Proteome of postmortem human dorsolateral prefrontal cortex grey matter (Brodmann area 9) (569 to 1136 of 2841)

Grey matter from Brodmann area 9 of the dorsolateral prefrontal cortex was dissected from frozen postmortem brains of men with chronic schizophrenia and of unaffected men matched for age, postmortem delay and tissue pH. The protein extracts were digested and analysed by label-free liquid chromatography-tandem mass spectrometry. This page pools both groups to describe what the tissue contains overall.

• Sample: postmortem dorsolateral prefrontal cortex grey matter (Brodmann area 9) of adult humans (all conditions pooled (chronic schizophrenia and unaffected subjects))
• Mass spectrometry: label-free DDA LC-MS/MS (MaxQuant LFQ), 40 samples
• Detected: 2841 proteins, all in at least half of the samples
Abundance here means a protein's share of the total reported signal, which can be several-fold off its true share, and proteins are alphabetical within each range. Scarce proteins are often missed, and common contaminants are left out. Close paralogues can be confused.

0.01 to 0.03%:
• AAK1
• ABLIM2
• ACADM
• ACADVL
• ACBD7
• ACLY
• ACOT13
• ACOT9
• ACP1
• ACTN2
• ACTR1B
• AHCYL2
• AIFM1
• AK3
• ANP32A
• ANXA1
• ANXA7
• AP1B1
• AP2S1
• AP3B2
• AP3D1
• APEH
• APEX1
• APOD
• APOE
• APP
• ARF3
• ARL3
• ARL6IP5
• ARPC5L
• ARPP19
• ARRB1
• ASS1
• ATL1
• ATOX1
• ATP1B2
• ATP2B3
• ATP2B4
• ATP5ME
• ATP5MG
• ATP5PF
• AUH
• BAIAP2
• BCAS1
• BLVRB
• BSG
• BTBD8
• C1QBP
• CAB39
• CACNA2D1
• CALB1
• CALB2
• CALU
• CAPG
• CAPRIN1
• CAPZA1
• CAPZA2
• CARS1
• CAT
• CCDC6
• CD47
• CD81
• CDV3
• CHORDC1
• CISD1
• CKAP5
• CLASP2
• CLIP1
• CLIP2
• CLSTN1
• CNN3
• CNTNAP2
• COA6
• COPS2
• COPS3
• COPS4
• COPS5
• COX6B1
• CRAT
• CRYAB
• CRYL1
• CSTB
• CTBP1
• CTNNA2
• CTSB
• CUL3
• CUL5
• CYFIP2
• DDB1
• DDX1
• DENR
• DGLUCY
• DLG1
• DLG3
• DLG4
• DMXL2
• DNAJA2
• DNAJC6
• DNM2
• DNM3
• DTD1
• DYNC1I2
• DYNC1LI1
• DYNC1LI2
• DYNLL1
• DYNLL2
• ECH1
• EEF1D
• EIF3A
• EIF3J
• EIF4A2
• EIF5
• ELOC
• EPN1
• FARSA
• FBXO2
• FILIP1
• FKBP1A
• FKBP2
• FLNB
• FLOT2
• FN3K
• FUS
• GCSH
• GGCT
• GNAQ
• GNPDA1
• GPD1L
• GPD2
• GPM6B
• GPS1
• GPX1
• GPX4
• GRB2
• GSPT1
• GSS
• GSTM1
• H1-0
• H2AC20/H2AC18
• HADHB
• HARS1
• HDGF
• HDGFL3
• HGS
• HIBADH
• HIBCH
• HNRNPA0
• HNRNPC
• HNRNPM
• HNRNPR
• HNRNPUL2
• HOMER1
• HP1BP3
• HPCAL4
• HPX
• HRAS
• HSDL2
• HSPB1
• HYOU1
• IDH1
• IDH3B
• IDH3G
• IGHG3
• IGLL5/IGLC1
• IGSF8
• ILF3
• IPO5
• ISCU
• ITSN1
• IVD
• KHDRBS1
• KHSRP
• KIF21A
• KIF4A
• KIF5B
• KLC1
• KPNB1
• L1CAM
• LETM1
• LIN7C
• LMNB2
• LRP1
• LRPPRC
• LRRC47
• LY6H
• MACROH2A1
• MAOB
• MAP1LC3B/MAP1LC3B2
• MAP2K4
• MAP7D1
• MAP7D2
• MAPK3
• MAPRE2
• MARK2
• MAT2A
• MECP2
• MTCL3
• MTHFD1
• MYH11
• MYL12B/MYL12A
• MYL6
• MYL6B
• MYO18A
• NAE1
• NARS1
• NAXE
• NCAN
• NCDN
• NCK2
• NCS1
• NDRG1
• NDRG4
• NDUFA10
• NDUFA4
• NDUFA5
• NDUFA8
• NDUFB10
• NDUFB9
• NDUFS4
• NDUFV2
• NECAB1
• NEGR1
• NIT2
• NNT
• NPTN
• NPTX1
• NQO2
• NSFL1C
• NUCB1
• NUDC
• NUTF2
• OGA
• OGDH
• OGDHL
• ORM1
• PA2G4
• PABPC1/PABPC3
• PAK3
• PCBP2
• PCCA
• PDAP1
• PDHX
• PDIA6
• PFDN2
• PFDN4
• PFDN6
• PFKL
• PGRMC1
• PHB1
• PHB2
• PIN1
• PIP4K2A
• PIP4K2B
• PITHD1
• PITPNA
• PLS3
• PPA2
• PPIB
• PPIF
• PPM1A
• PPME1
• PPP1CB
• PPP1R12A
• PPP1R2/PPP1R2B
• PPP2CB
• PPP2R2A
• PPP3CB
• PPT1
• PREPL
• PRKACA
• PRKCB
• PRPS1
• PRRT2
• PRXL2A
• PSIP1
• PSMA1
• PSMA2
• PSMA4
• PSMA5
• PSMA6
• PSMB1
• PSMB7
• PSMC2
• PSMC3
• PSMD1
• PSMD12
• PSMD2
• PSPC1
• PTGES3
• PTGR1
• PTMS
• RAB10
• RAB11B
• RAB2A
• RAB3C
• RAB6B
• RABEP1
• RACK1
• RAD23B
• RALA
• RANBP1
• RAP1A
• RBP1
• RCN1
• RCN2
• RHOB
• RNH1
• RPL12
• RPL3
• RPL4
• RPL5
• RPL7A
• RPLP0/RPLP0P6
• RPS12
• RPS21
• RPS28
• RPS3A
• RPS8
• RUFY3
• S100A1
• SCAMP5
• SDHA
• SDHB
• SELENBP1
• SEPTIN4
• SERBP1
• SERPINA3
• SFPQ
• SGIP1
• SH3BGRL
• SH3GL3
• SIRT2
• SLC17A7
• SLC25A11
• SLC25A4
• SLC25A5
• SLK
• SMAP
• SORBS1
• SPARCL1
• SPR
• SRI
• SRP9
• SRSF1
• SSB
• SSBP1
• STAM
• STRAP
• STX7
• SUB1
• SUGT1
• SUMO3
• SV2A
• SYN3
• SYNCRIP
• TAGLN2
• TCEAL3
• TFG
• TLN1
• TOM1L2
• TOMM70
• TPD52
• TRIM28
• TSN
• TWF2
• TXNDC17
• TXNL1
• UBE2O
• UQCRFS1/UQCRFS1P1
• USO1
• USP5
• VAT1
• VBP1
• WASF1
• WASF3
• WASL
• WIPF2
• WNK1
• XRCC5
• XRCC6

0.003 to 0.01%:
• ABI1
• ABLIM1
• ACAA1
• ACO1
• ADAM22
• AGL
• AHNAK2
• AHSA1
• AKR1C3
• AKR7A2
• ALAD
• ANK3
• APMAP
• ARHGDIB
• ARHGEF7
• ARPC4
• ASAH1
• B2M
• BAG3
• BCAP29
• BPNT1
• C4B
• CAMK2D
• CAPN2
• CARHSP1
• CD99L2
• CFH
• CHCHD3
• CHMP4B
• CIRBP
• CNBP
• CNN1
• CPE
• CRACDL
• CRKL
• CUL1
• DARS1
• DCTN4
• DDX39B
• DLG2
• DNAJA1
• DYNLRB1
• E5RI56 S-phase kinase-associated protein 1
• EDF1
• EIF1B
• EIF2S1
• EIF2S2
• EIF4G1
• EPHX1
• FAHD2A/FAHD2B
• FECH
• FERMT2
• FLOT1
• FN3KRP
• FTH1
• GAD2
• GANAB
• GC
• GDAP1
• GET3
• GJA1
• GLTP
• GMPR2
• GPD1
• GPHN
• GRIPAP1
• GSK3A
• GSR
• HBA2
• HEBP1
• HEBP2
• HMOX2
• HSD17B10
• HSD17B4
• HUWE1
• IAH1
• IGHG2
• IGLC3
• JPT1
• KRAS
• LIMCH1
• LMO7
• LRPAP1
• LZTFL1
• MAPK10
• MAPRE1
• MARCKSL1
• MATR3
• MCTS1
• NAXD
• NCOA7
• NDUFA2
• NDUFA7
• NDUFB3
• NDUFS3
• NDUFS6
• NDUFS8
• NECAB2
• NEDD8
• NMT1
• NONO
• NPLOC4
• NUDCD3
• PAK2
• PALS2
• PARP1
• PCBP1
• PCCB
• PCP4
• PCYT2
• PDCD5
• PFDN5
• PHF24
• PIP4K2C
• PITRM1
• PLCD1
• PLPBP
• PMP2
• PPFIA3
• PRKAR2A
• PSMA3
• PSMC1
• PSMC4
• PSMC5
• PSMD3
• PSMD6
• PSME1
• PVALB
• RAB14
• RAB1B
• RAB35
• RAD23A
• RAP1GAP
• RAP1GAP2
• RAP2A/RAP2C
• RARS1
• RBMX/RBMXL2
• RGS7
• RPL10A
• RPL6
• RPL7
• RPLP1
• RPS11
• RPS19
• RPS3
• RTRAF
• S100A11
• SCAMP1
• SERPINB6
• SGTA
• SGTB
• SH3GL1
• SHTN1
• SLC12A5
• SLC25A12
• SLC25A22
• SMS
• SND1
• SNX12
• SNX5
• SORD
• SRSF2
• STX12
• SULT4A1
• SYNPO
• TARS1
• TCEAL5
• TGM2
• TOLLIP
• TOM1
• TPD52L2
• TPP2
• TPR
• TTC1
• TXNRD1
• UBA3
• UBA6
• UBE2D3/UBE2D2
• UBE2I
• UBE2K
• UBE2M
• UBE2V1
• UFC1
• USP7
• VPS29
• WDR44
• WDR7
• XPNPEP1